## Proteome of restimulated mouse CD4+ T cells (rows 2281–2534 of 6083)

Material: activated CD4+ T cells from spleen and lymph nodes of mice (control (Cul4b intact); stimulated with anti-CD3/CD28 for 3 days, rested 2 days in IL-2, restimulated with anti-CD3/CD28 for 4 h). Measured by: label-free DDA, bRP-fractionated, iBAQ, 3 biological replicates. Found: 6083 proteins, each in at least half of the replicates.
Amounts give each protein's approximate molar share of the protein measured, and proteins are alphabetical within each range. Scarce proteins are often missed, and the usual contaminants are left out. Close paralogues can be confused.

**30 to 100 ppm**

| gene | protein name |
| --- | --- |
| Aaas | Aladin |
| Abraxas2 | BRISC complex subunit Abraxas 2 |
| Actr1b | Beta-centractin |
| Adgre5 | Adhesion G protein-coupled receptor E5 |
| Adnp | Activity-dependent neuroprotector homeobox protein |
| Ado | 2-aminoethanethiol dioxygenase |
| Adpgk | ADP-dependent glucokinase |
| Ak4 | Adenylate kinase 4, mitochondrial |
| Ap1g2 | AP-1 complex subunit gamma-like 2 |
| Ap1s1 | AP-1 complex subunit sigma-1A |
| Arfgap1 | ADP-ribosylation factor GTPase-activating protein 1 |
| Arhgap30 | Rho GTPase-activating protein 30 |
| Armc10 | Armadillo repeat-containing protein 10 |
| Ash2l | Set1/Ash2 histone methyltransferase complex subunit ASH2 |
| Atad3a | ATPase family AAA domain-containing protein 3A |
| Bcl7c | B-cell CLL/lymphoma 7 protein family member C |
| Brd2 | Bromodomain-containing protein 2 |
| Bud23 | 18S rRNA (guanine-N(7))-methyltransferase |
| Carm1 | Histone-arginine methyltransferase CARM1 |
| Cd44 | CD44 antigen |
| Cdc123 | Translation initiation factor eIF2 assembly protein |
| Cdca8 | Borealin |
| Cdk11b | Cyclin-dependent kinase 11B |
| Cdk9 | Cyclin-dependent kinase 9 |
| Cdkn1a | Cyclin-dependent kinase inhibitor 1 |
| Cdkn1b | Cyclin-dependent kinase inhibitor 1B |
| Cdkn2aip | CDKN2A-interacting protein |
| Chaf1a | Chromatin assembly factor 1 subunit A |
| Chchd4 | Mitochondrial intermembrane space import and assembly protein 40 |
| Chtop | Chromatin target of PRMT1 protein |
| Cirbp | Cold-inducible RNA-binding protein |
| Clpp | ATP-dependent Clp protease proteolytic subunit, mitochondrial |
| Cnpy4 | Protein canopy homolog 4 |
| Commd2 | COMM domain-containing protein 2 |
| Cpsf1 | Cleavage and polyadenylation specificity factor subunit 1 |
| Cpsf4 | Cleavage and polyadenylation specificity factor subunit 4 |
| Csnk1a1 | Casein kinase I isoform alpha |
| Cst7 | Cystatin-F |
| Ctdp1 | RNA polymerase II subunit A C-terminal domain phosphatase |
| Ctdspl2 | CTD small phosphatase-like protein 2 |
| Cul1 | Cullin-1 |
| Cul2 | Cullin-2 |
| Dbr1 | Lariat debranching enzyme |
| Dcp1a | mRNA-decapping enzyme 1A |
| Dctn4 | Dynactin subunit 4 |
| Ddx27 | Probable ATP-dependent RNA helicase DDX27 |
| Dffa | DNA fragmentation factor subunit alpha |
| Dnmt3a | DNA (cytosine-5)-methyltransferase 3A |
| Dock11 | Dedicator of cytokinesis protein 11 |
| Dpm1 | Dolichol-phosphate mannosyltransferase subunit 1 |
| Egr2 | E3 SUMO-protein ligase EGR2 |
| Ehd4 | EH domain-containing protein 4 |
| Eif1a | Eukaryotic translation initiation factor 1A |
| Elac2 | Zinc phosphodiesterase ELAC protein 2 |
| Elp2 | Elongator complex protein 2 |
| Elp3 | Elongator complex protein 3 |
| Elp4 | Elongator complex protein 4 |
| Emb | Embigin |
| Eml4 | Echinoderm microtubule-associated protein-like 4 |
| Enoph1 | Enolase-phosphatase E1 |
| Fli1 | Friend leukemia integration 1 transcription factor |
| Gadd45gip1 | Large ribosomal subunit protein mL64 |
| Gins1 | DNA replication complex GINS protein PSF1 |
| Gng10 | Guanine nucleotide-binding protein G(I)/G(S)/G(O) subunit gamma-10 |
| Golph3 | Golgi phosphoprotein 3 |
| Gpkow | G-patch domain and KOW motifs-containing protein |
| Gtpbp4 | GTP-binding protein 4 |
| Hdac7 | Histone deacetylase 7 |
| Ikzf3 | Zinc finger protein Aiolos |
| Iws1 | Protein IWS1 homolog |
| Kif22 | Kinesin-like protein KIF22 |
| Kif2c | Kinesin-like protein KIF2C |
| Klf13 | Krueppel-like factor 13 |
| Klf16 | Krueppel-like factor 16 |
| Lsm1 | U6 snRNA-associated Sm-like protein LSm1 |
| Map2k3 | Dual specificity mitogen-activated protein kinase kinase 3 |
| Max | Protein max |
| Mecr | Enoyl-[acyl-carrier-protein] reductase, mitochondrial |
| Mitd1 | MIT domain-containing protein 1 |
| Mob3a | MOB kinase activator 3A |
| Mogs | Mannosyl-oligosaccharide glucosidase |
| Morf4l1 | Mortality factor 4-like protein 1 |
| Mphosph6 | M-phase phosphoprotein 6 |
| Mpp1 | 55 kDa erythrocyte membrane protein |
| Mrpl1 | Large ribosomal subunit protein uL1m |
| Mrpl11 | Large ribosomal subunit protein uL11m |
| Mrpl19 | Large ribosomal subunit protein bL19m |
| Mrpl37 | Large ribosomal subunit protein mL37 |
| Mrpl39 | Large ribosomal subunit protein mL39 |
| Mrpl41 | Large ribosomal subunit protein mL41 |
| Mrps17 | Small ribosomal subunit protein uS17m |
| Mrps18b | Small ribosomal subunit protein mS40 |
| Mrps27 | Small ribosomal subunit protein mS27 |
| Mrps6 | Small ribosomal subunit protein bS6m |
| Mrps7 | Small ribosomal subunit protein uS7m |
| Myo18a | Unconventional myosin-XVIIIa |
| Naa38 | N-alpha-acetyltransferase 38, NatC auxiliary subunit |
| Ncaph2 | Condensin-2 complex subunit H2 |
| Ncbp3 | Nuclear cap-binding protein subunit 3 |
| Nckap1l | Nck-associated protein 1-like |
| Nelfb | Negative elongation factor B |
| Nenf | Neudesin |
| Nfatc1 | Nuclear factor of activated T-cells, cytoplasmic 1 |
| Nfu1 | NFU1 iron-sulfur cluster scaffold homolog, mitochondrial |
| Nle1 | Notchless protein homolog 1 |
| Noc2l | Nucleolar complex protein 2 homolog |
| Nol10 | Nucleolar protein 10 |
| Nr4a3 | Nuclear receptor subfamily 4 group A member 3 |
| Nt5dc1 | 5'-nucleotidase domain-containing protein 1 |
| Nudt9 | ADP-ribose pyrophosphatase, mitochondrial |
| Ociad1 | OCIA domain-containing protein 1 |
| Oga | Protein O-GlcNAcase |
| Pacs1 | Phosphofurin acidic cluster sorting protein 1 |
| Parp9 | Protein mono-ADP-ribosyltransferase PARP9 |
| Pde6d | Retinal rod rhodopsin-sensitive cGMP 3',5'-cyclic phosphodiesterase subunit delta |
| Pdk1 | [Pyruvate dehydrogenase (acetyl-transferring)] kinase isozyme 1, mitochondrial |
| Pea15 | Astrocytic phosphoprotein PEA-15 |
| Pld3 | 5'-3' exonuclease PLD3 |
| Por | NADPH--cytochrome P450 reductase |
| Ppp3cb | Serine/threonine-protein phosphatase 2B catalytic subunit beta isoform |
| Prc1 | Protein regulator of cytokinesis 1 |
| Prp4k | Serine/threonine-protein kinase PRP4 homolog |
| Psmg2 | Proteasome assembly chaperone 2 |
| Ptpn18 | Tyrosine-protein phosphatase non-receptor type 18 |
| Pxn | Paxillin |
| Qrich1 | Transcriptional regulator QRICH1 |
| Rab18 | Ras-related protein Rab-18 |
| Rabif | Guanine nucleotide exchange factor MSS4 |
| Rassf5 | Ras association domain-containing protein 5 |
| Rcl1 | RNA 3'-terminal phosphate cyclase-like protein |
| Rcor1 | REST corepressor 1 |
| Rel | Proto-oncogene c-Rel |
| Rfk | Riboflavin kinase |
| Rgcc | Regulator of cell cycle RGCC |
| Rgs14 | Regulator of G-protein signaling 14 |
| Riox1 | Ribosomal oxygenase 1 |
| Ripk1 | Receptor-interacting serine/threonine-protein kinase 1 |
| Rras2 | Ras-related protein R-Ras2 |
| Sacm1l | Phosphatidylinositol-3-phosphatase SAC1 |
| Sap30bp | SAP30-binding protein |
| Scoc | Short coiled-coil protein |
| Sdcbp | Syntenin-1 |
| Sdr39u1 | Epimerase family protein SDR39U1 |
| Sec23a | Protein transport protein Sec23A |
| Setd7 | Histone-lysine N-methyltransferase SETD7 |
| Slc2a3 | Solute carrier family 2, facilitated glucose transporter member 3 |
| Smn1 | Survival motor neuron protein |
| Smyd5 | Protein-lysine N-trimethyltransferase SMYD5 |
| Snap29 | Synaptosomal-associated protein 29 |
| Spc25 | Kinetochore protein Spc25 |
| Surf6 | Surfeit locus protein 6 |
| Suv39h1 | Histone-lysine N-methyltransferase SUV39H1 |
| Syap1 | Synapse-associated protein 1 |
| Tbl1x | F-box-like/WD repeat-containing protein TBL1X |
| Tmed4 | Transmembrane emp24 domain-containing protein 4 |
| Tnfrsf9 | Tumor necrosis factor receptor superfamily member 9 |
| Tomm40 | Mitochondrial import receptor subunit TOM40 homolog |
| Tomm70 | Mitochondrial import receptor subunit TOM70 |
| Tpp1 | Tripeptidyl-peptidase 1 |
| Traf6 | TNF receptor-associated factor 6 |
| Trim25 | E3 ubiquitin/ISG15 ligase TRIM25 |
| Tsg101 | Tumor susceptibility gene 101 protein |
| Tssc4 | U5 small nuclear ribonucleoprotein TSSC4 |
| Ttc9c | Tetratricopeptide repeat protein 9C |
| Ube2s | Ubiquitin-conjugating enzyme E2 S |
| Vps26b | Vacuolar protein sorting-associated protein 26B |
| Wdr26 | WD repeat-containing protein 26 |
| Wdr37 | WD repeat-containing protein 37 |
| Wdr74 | WD repeat-containing protein 74 |
| Wtap | Pre-mRNA-splicing regulator WTAP |
| Xab2 | Pre-mRNA-splicing factor SYF1 |
| Xrcc5 | X-ray repair cross-complementing protein 5 |
| Zc3h4 | Zinc finger CCCH domain-containing protein 4 |
| Zc3h6 | Zinc finger CCCH domain-containing protein 6 |
| Zfr | Zinc finger RNA-binding protein |
| Znf622 | Cytoplasmic 60S subunit biogenesis factor ZNF622 |
| Zw10 | Centromere/kinetochore protein zw10 homolog |

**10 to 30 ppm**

| gene name | protein |
| --- | --- |
| Aqr | RNA helicase aquarius |
| Atf1 | Cyclic AMP-dependent transcription factor ATF-1 |
| Atp6v1c1 | V-type proton ATPase subunit C 1 |
| Bcl11b | B-cell lymphoma/leukemia 11B |
| Chaf1b | Chromatin assembly factor 1 subunit B |
| Chp1 | Calcineurin B homologous protein 1 |
| Cmpk2 | UMP-CMP kinase 2, mitochondrial |
| Cmss1 | Protein CMSS1 |
| Cnot1 | CCR4-NOT transcription complex subunit 1 |
| Coro2a | Coronin-2A |
| Cpox | Oxygen-dependent coproporphyrinogen-III oxidase, mitochondrial |
| Cstf3 | Cleavage stimulation factor subunit 3 |
| Cul4b | Cullin-4B |
| Dcaf8 | DDB1- and CUL4-associated factor 8 |
| Dnaja3 | DnaJ homolog subfamily A member 3, mitochondrial |
| Eif2ak2 | Interferon-induced, double-stranded RNA-activated protein kinase |
| Eif2d | Eukaryotic translation initiation factor 2D |
| Enah | Protein enabled homolog |
| Eral1 | GTPase Era, mitochondrial |
| Far1 | Fatty acyl-CoA reductase 1 |
| Fnta | Protein farnesyltransferase/geranylgeranyltransferase type-1 subunit alpha |
| Gapvd1 | GTPase-activating protein and VPS9 domain-containing protein 1 |
| Gcsh | Glycine cleavage system H protein, mitochondrial |
| Gtf2e2 | General transcription factor IIE subunit 2 |
| Guk1 | Guanylate kinase |
| Hmg20a | High mobility group protein 20A |
| Ing5 | Inhibitor of growth protein 5 |
| Ipo4 | Importin-4 |
| Ipo9 | Importin-9 |
| Lamtor4 | Ragulator complex protein LAMTOR4 |
| Macrod1 | ADP-ribose glycohydrolase MACROD1 |
| Map1s | Microtubule-associated protein 1S |
| Mndal | Myeloid cell nuclear differentiation antigen-like protein |
| Mrpl22 | Large ribosomal subunit protein uL22m |
| Mrpl27 | Large ribosomal subunit protein bL27m |
| Mrpl44 | Large ribosomal subunit protein mL44 |
| Mrpl45 | Large ribosomal subunit protein mL45 |
| Mrps21 | Small ribosomal subunit protein bS21m |
| Ndufb8 | NADH dehydrogenase [ubiquinone] 1 beta subcomplex subunit 8, mitochondrial |
| Nipsnap2 | Protein NipSnap homolog 2 |
| Noc4l | Nucleolar complex protein 4 homolog |
| Nsa2 | Ribosome biogenesis protein NSA2 homolog |
| Nt5c2 | Cytosolic purine 5'-nucleotidase |
| Ntpcr | Cancer-related nucleoside-triphosphatase homolog |
| Nudt14 | Uridine diphosphate glucose pyrophosphatase NUDT14 |
| Nup160 | Nuclear pore complex protein Nup160 |
| Pbrm1 | Protein polybromo-1 |
| Pdk3 | [Pyruvate dehydrogenase (acetyl-transferring)] kinase isozyme 3, mitochondrial |
| Pdpk1 | 3-phosphoinositide-dependent protein kinase 1 |
| Polr2f | DNA-directed RNA polymerases I, II, and III subunit RPABC2 |
| Ppig | Peptidyl-prolyl cis-trans isomerase G |
| Prkrip1 | PRKR-interacting protein 1 |
| Ptgr3 | Prostaglandin reductase-3 |
| Q8K039 | Uncharacterized protein KIAA1143 homolog |
| Rilpl2 | RILP-like protein 2 |
| Ripor2 | Rho family-interacting cell polarization regulator 2 |
| Rpl37 | Large ribosomal subunit protein eL37 |
| Senp3 | Sentrin-specific protease 3 |
| Sh2d2a | SH2 domain-containing protein 2A |
| Sipa1 | Signal-induced proliferation-associated protein 1 |
| Slamf1 | Signaling lymphocytic activation molecule |
| Smap2 | Stromal membrane-associated protein 2 |
| Snapin | SNARE-associated protein Snapin |
| Snf8 | Vacuolar-sorting protein SNF8 |
| Sord | Sorbitol dehydrogenase |
| Spn | Leukosialin |
| Sqstm1 | Sequestosome-1 |
| Srprb | Signal recognition particle receptor subunit beta |
| Stat4 | Signal transducer and activator of transcription 4 |
| Taok3 | Serine/threonine-protein kinase TAO3 |
| Ten1 | CST complex subunit TEN1 |
| Tkfc | Triokinase/FMN cyclase |
| Tprkb | EKC/KEOPS complex subunit Tprkb |
| Ube2e1 | Ubiquitin-conjugating enzyme E2 E1 |
| Utp3 | Something about silencing protein 10 |
| Ybx3 | Y-box-binding protein 3 |
| Znf143 | Zinc finger protein 143 |